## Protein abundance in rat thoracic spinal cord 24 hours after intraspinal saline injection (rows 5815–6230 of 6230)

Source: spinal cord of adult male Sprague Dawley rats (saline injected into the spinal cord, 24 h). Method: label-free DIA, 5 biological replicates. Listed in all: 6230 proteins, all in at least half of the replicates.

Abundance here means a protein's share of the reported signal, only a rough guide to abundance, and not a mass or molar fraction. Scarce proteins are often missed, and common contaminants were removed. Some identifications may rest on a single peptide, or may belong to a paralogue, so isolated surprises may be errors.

Prkch: 2 ppm; Sos2: 2 ppm; Sumf2: 2 ppm; Tpcn1: 2 ppm; Ciao2a: 1.9 ppm; Chchd7: 1.9 ppm; Fndc3a: 1.9 ppm; Shank3: 1.9 ppm; Cct6b: 1.9 ppm; Cdk17: 1.9 ppm; Tacc2: 1.9 ppm; Manea: 1.9 ppm; Ltbr: 1.9 ppm.
B4gat1: 1.9 ppm; Lrrc45: 1.9 ppm; Pkig: 1.9 ppm; Irf2bp2: 1.9 ppm; Smg8: 1.9 ppm; Fam107b: 1.9 ppm; Col5a2: 1.9 ppm; Cfb: 1.9 ppm; Unc119: 1.9 ppm; Gemin5: 1.9 ppm; Zfp638: 1.9 ppm; Slc7a2: 1.9 ppm; Abca3: 1.9 ppm.
Tbc1d5: 1.9 ppm; Kctd3: 1.9 ppm; Ints3: 1.9 ppm; Mtcl1: 1.9 ppm; Ubac2: 1.9 ppm; Ppp1r3e: 1.9 ppm; Hace1: 1.9 ppm; Pla2g15: 1.9 ppm; Bccip: 1.9 ppm; P02761 (Major urinary protein): 1.9 ppm; Slc5a7: 1.9 ppm; Epn3: 1.9 ppm; C13h2orf76: 1.8 ppm.
Mapk11: 1.8 ppm; Top3b: 1.8 ppm; Tpgs2: 1.8 ppm; Nhp2: 1.8 ppm; Gdap2: 1.8 ppm; Gch1: 1.8 ppm; Plxna2: 1.8 ppm; Asic2: 1.8 ppm; Tmem135: 1.8 ppm; Mbnl2: 1.8 ppm; Mfap1al1: 1.8 ppm; Timm17a: 1.8 ppm; Plekhm2: 1.8 ppm.
Pml: 1.8 ppm; Aar2: 1.8 ppm; Ireb2: 1.8 ppm; Tmem50b: 1.8 ppm; Ift25: 1.8 ppm; Arg2: 1.8 ppm; Yipf3: 1.8 ppm; Esam: 1.8 ppm; Lamc3: 1.8 ppm; Sidt2: 1.8 ppm; Clip4: 1.7 ppm; Cnksr2: 1.7 ppm; F11r: 1.7 ppm.
Pdcd11: 1.7 ppm; Bcl10: 1.7 ppm; Fes: 1.7 ppm; Ap4b1: 1.7 ppm; Gdpd5: 1.7 ppm; Fhl2: 1.7 ppm; Oard1: 1.7 ppm; Plrg1: 1.7 ppm; Cyb5d2: 1.7 ppm; Maneal: 1.7 ppm; Cachd1: 1.7 ppm; Gabpa: 1.7 ppm; Colgalt1: 1.7 ppm.
Timp3: 1.7 ppm; Acot3: 1.7 ppm; Grip2: 1.7 ppm; Fxyd2: 1.7 ppm; Map2k5: 1.7 ppm; Pygl: 1.7 ppm; Rad50: 1.7 ppm; Mx2: 1.7 ppm; Vwa5b1: 1.7 ppm; Jcad: 1.7 ppm; Susd5: 1.7 ppm; Cib1: 1.7 ppm; Osbp2: 1.6 ppm.
Lrrc58: 1.6 ppm; Pid1: 1.6 ppm; Dgkg: 1.6 ppm; Jtb: 1.6 ppm; Eola2: 1.6 ppm; Spryd3: 1.6 ppm; Olig1: 1.6 ppm; Noct: 1.6 ppm; Disp2: 1.6 ppm; Acbd4: 1.6 ppm; Asb1: 1.6 ppm; Pla2g4e: 1.6 ppm; Rasip1: 1.6 ppm.
Aars2: 1.6 ppm; Begain: 1.6 ppm; Sh3bp4: 1.6 ppm; Camkmt: 1.6 ppm; Shd: 1.6 ppm; Layn: 1.6 ppm; Tcf25: 1.6 ppm; Dus3l: 1.6 ppm; Reck: 1.6 ppm; Abcd1: 1.6 ppm; Nop2: 1.6 ppm; Ptgis: 1.6 ppm; Slc25a21: 1.6 ppm.
Senp3: 1.6 ppm; Trpv1: 1.6 ppm; Limk2: 1.6 ppm; Cyp2u1: 1.6 ppm; Terf2ip: 1.6 ppm; F12: 1.6 ppm; Snx19: 1.5 ppm; Pik3c2a: 1.5 ppm; Srpk1: 1.5 ppm; Galnt17: 1.5 ppm; Ces1d: 1.5 ppm; Tmem115: 1.5 ppm; Cnot3: 1.5 ppm.
Lrrtm1: 1.5 ppm; Ltbp4: 1.5 ppm; Lrrc75a: 1.5 ppm; Pja2: 1.5 ppm; Sgcd: 1.5 ppm; Homer2: 1.5 ppm; Man1b1: 1.5 ppm; Man2a2: 1.5 ppm; Pigg: 1.5 ppm; Pld2: 1.5 ppm; Cx3cl1: 1.5 ppm; Shisa9: 1.5 ppm; Trim59: 1.5 ppm.
Pitpnm3: 1.5 ppm; Pard3: 1.4 ppm; Borcs7: 1.4 ppm; Myo1f: 1.4 ppm; Slain2: 1.4 ppm; Fam8a1: 1.4 ppm; Scaper: 1.4 ppm; Zfyve16: 1.4 ppm; Atg4d: 1.4 ppm; Mthfs: 1.4 ppm; Rpa1: 1.4 ppm; Nek6: 1.4 ppm; Dipk1b: 1.4 ppm.
Ankrd50: 1.4 ppm; Clgn: 1.4 ppm; Mtrr: 1.4 ppm; Ikbkb: 1.4 ppm; Trmt5: 1.4 ppm; Mt-nd3: 1.4 ppm; Trappc6a: 1.4 ppm; Nrip3: 1.4 ppm; Wdfy2: 1.4 ppm; Golim4: 1.4 ppm; Unc5b: 1.3 ppm; Klhl1: 1.3 ppm; Rpp30: 1.3 ppm.
Ly6e: 1.3 ppm; Thbs1: 1.3 ppm; Cdc73: 1.3 ppm; Nelfcd: 1.3 ppm; Samd4a: 1.3 ppm; Mrpl32: 1.3 ppm; Tbc1d1: 1.3 ppm; Gpr17: 1.3 ppm; Flt1: 1.3 ppm; Dcaf11: 1.3 ppm; ENSRNOG00000066380: 1.3 ppm; Upf3b: 1.3 ppm; Cutc: 1.3 ppm.
Adcy7: 1.3 ppm; Grk3: 1.3 ppm; Nfat5: 1.3 ppm; Grn: 1.2 ppm; Eng: 1.2 ppm; Abhd1: 1.2 ppm; AABR07067600.1: 1.2 ppm; Arf3/Arf1: 1.2 ppm; Pus7: 1.2 ppm; Casp6: 1.2 ppm; Tmtc3: 1.2 ppm; Cstf3: 1.2 ppm; Dusp19: 1.2 ppm.
Parg: 1.2 ppm; Mxra8: 1.2 ppm; Brat1: 1.2 ppm; Gspt2: 1.2 ppm; Ankhd1: 1.2 ppm; Lrch3: 1.2 ppm; Zmym3: 1.2 ppm; Fhip1b: 1.2 ppm; Qrsl1: 1.2 ppm; Tmem63a: 1.2 ppm; Mcoln1: 1.2 ppm; Sfxn4: 1.2 ppm; Car11: 1.2 ppm.
Pde4dip: 1.2 ppm; Chodl: 1.2 ppm; Mrtfb: 1.2 ppm; Rgs12: 1.2 ppm; Ctc1: 1.1 ppm; Sergef: 1.1 ppm; Gorab: 1.1 ppm; Abcc8: 1.1 ppm; Xiap: 1.1 ppm; Polr2i: 1.1 ppm; Nkd1: 1.1 ppm; Mertk: 1.1 ppm; Trim33: 1.1 ppm.
Mef2d: 1.1 ppm; Acvr1: 1.1 ppm; Ift122: 1.1 ppm; Lix1l: 1.1 ppm; Cgnl1: 1.1 ppm; ENSRNOG00000063060: 1.1 ppm; Nsun6: 1.1 ppm; Tsen15: 1.1 ppm; Lrg1: 1.1 ppm; Plcd4: 1.1 ppm; Eml6: 1.1 ppm; Sowahc: 1.1 ppm; Pus1: 1.1 ppm.
Polr2j: 1.1 ppm; Stac2: 1.1 ppm; Adcy1: 1.1 ppm; Sugp1: 1.1 ppm; Gtpbp3: 1.1 ppm; Kctd14: 1.1 ppm; Np4: 1 ppm; Ric1: 1 ppm; Traf2: 1 ppm; Tmem222: 1 ppm; Leprot: 1 ppm; Mt1: 1 ppm; Arhgef17: 1 ppm.
Mrpl54: 1 ppm; Slc13a4: 1 ppm; Cdk5r2: 1 ppm; Tlcd3a: 1 ppm; Txnip: 0.98 ppm; ENSRNOG00000064132: 0.98 ppm; Kif1b: 0.98 ppm; Akap6: 0.98 ppm; Dnmt1: 0.97 ppm; Phlda3: 0.97 ppm; Abtb2: 0.95 ppm; Arhgef28: 0.94 ppm; Tmem234: 0.94 ppm.
Dop1a: 0.94 ppm; Slc33a1: 0.93 ppm; Tbc1d22b: 0.92 ppm; Mfap5: 0.91 ppm; Adh1: 0.91 ppm; Ckmt2: 0.9 ppm; Shc3: 0.89 ppm; Pon1: 0.89 ppm; Custos: 0.88 ppm; Mto1: 0.88 ppm; Ascc2: 0.88 ppm; Rab3il1: 0.88 ppm; Cox11: 0.87 ppm.
Arhgap22: 0.86 ppm; Itfg2: 0.86 ppm; Cd14: 0.85 ppm; Mid2: 0.85 ppm; Myadml2: 0.84 ppm; Akap1: 0.84 ppm; Rpf2: 0.83 ppm; Cfap20: 0.82 ppm; Dnajc2: 0.81 ppm; Vrk1: 0.81 ppm; Pdgfra: 0.8 ppm; Mtrf1: 0.8 ppm; Tmem47: 0.8 ppm.
Prr18: 0.79 ppm; Pdzd11: 0.79 ppm; Nbn: 0.79 ppm; Akap5: 0.78 ppm; Idnk: 0.78 ppm; Xpo6: 0.78 ppm; Slc22a4: 0.78 ppm; Uba7: 0.77 ppm; C18h5orf63: 0.77 ppm; Dhx16: 0.76 ppm; C2cd4c: 0.75 ppm; Fndc10: 0.74 ppm; Palmd: 0.74 ppm.
Adarb1: 0.74 ppm; Kcnj3: 0.72 ppm; Plekha3: 0.72 ppm; Sesn3: 0.72 ppm; Wscd1: 0.71 ppm; Ift81: 0.71 ppm; Nxph1: 0.7 ppm; Rchy1: 0.7 ppm; Abi3: 0.7 ppm; Stk16: 0.69 ppm; Ostm1: 0.69 ppm; Irak1: 0.68 ppm; Csf1r: 0.67 ppm.
Thoc5: 0.67 ppm; Nckap1l: 0.67 ppm; Rbm42: 0.66 ppm; Scyl3: 0.66 ppm; Npr1: 0.65 ppm; Thbd: 0.65 ppm; Mex3c: 0.65 ppm; Sgsm3: 0.65 ppm; Ipo13: 0.65 ppm; Shc2: 0.65 ppm; Parp9: 0.64 ppm; Ttc27: 0.63 ppm; Noc2l: 0.63 ppm.
Gmip: 0.63 ppm; Porcn: 0.62 ppm; Ypel5: 0.62 ppm; Nudt7: 0.62 ppm; Lhfpl4: 0.6 ppm; Cd180: 0.59 ppm; Exosc1: 0.59 ppm; P3h1: 0.59 ppm; Eeig1: 0.58 ppm; Trim21: 0.57 ppm; Car10: 0.57 ppm; Lig4: 0.57 ppm; Ndufa4l2: 0.55 ppm.
Fut8: 0.55 ppm; Bmp2k: 0.53 ppm; Alg12: 0.53 ppm; Ptprj: 0.53 ppm; Pop1: 0.53 ppm; Lhfpl6: 0.53 ppm; Rfc1: 0.52 ppm; Snx33: 0.52 ppm; Fcgr2: 0.51 ppm; Polb: 0.51 ppm; Rtl1: 0.51 ppm; Khdc4: 0.49 ppm; Ephb6: 0.49 ppm.
Casp7: 0.48 ppm; Hdac3: 0.48 ppm; Abl1: 0.47 ppm; AABR07031972.1: 0.47 ppm; Triobp: 0.47 ppm; Bysl: 0.46 ppm; Plekhg1: 0.46 ppm; Akap9: 0.45 ppm; Ints4: 0.45 ppm; Nufip2: 0.45 ppm; Igf2: 0.45 ppm; Taf6: 0.44 ppm; Kcnh2: 0.43 ppm.
Zfp141: 0.42 ppm; Slc29a2: 0.41 ppm; Ints9: 0.41 ppm; Dlk1: 0.4 ppm; Smtn: 0.4 ppm; Cnksr3: 0.4 ppm; Vangl2: 0.39 ppm; Tspan5: 0.38 ppm; Rnf34: 0.37 ppm; Polr2m: 0.37 ppm; Srd5a3: 0.37 ppm; Ids: 0.37 ppm; Bfar: 0.36 ppm.
Pip5k1b: 0.36 ppm; Pcnx3: 0.36 ppm; Rnf25: 0.36 ppm; Adra2a: 0.34 ppm; Prpf38b: 0.34 ppm; Slc17a5: 0.33 ppm; Taf9/Taf9b: 0.32 ppm; Ubr7: 0.32 ppm; Ltbp1: 0.32 ppm; Klhdc10: 0.32 ppm; Ankrd27: 0.31 ppm; Sohlh1: 0.31 ppm; Plod1: 0.31 ppm.
Dcun1d5: 0.31 ppm; Tmem214: 0.3 ppm; Cacng8: 0.28 ppm; Cnst: 0.26 ppm; Heatr5a: 0.26 ppm; Pum3: 0.26 ppm; Mcmbp: 0.24 ppm; Atp11c: 0.23 ppm; Gas6: 0.22 ppm; Neu3: 0.21 ppm; Rnasel: 0.19 ppm; Btbd9: 0.18 ppm; Rnf41: 0.18 ppm.
Lemd3: 0.17 ppm; Ackr1: 0.17 ppm; Apc2: 0.17 ppm; Pigo: 0.17 ppm; Rpe65: 0.15 ppm; Rnf146: 0.14 ppm; Ints10: 0.11 ppm; Srp19: 0.11 ppm; Abcg3l1: 0.1 ppm; Rhoq: 0.091 ppm; Csmd1: 0.072 ppm; Cyp4f4: 0.052 ppm; Txlna: 0.037 ppm.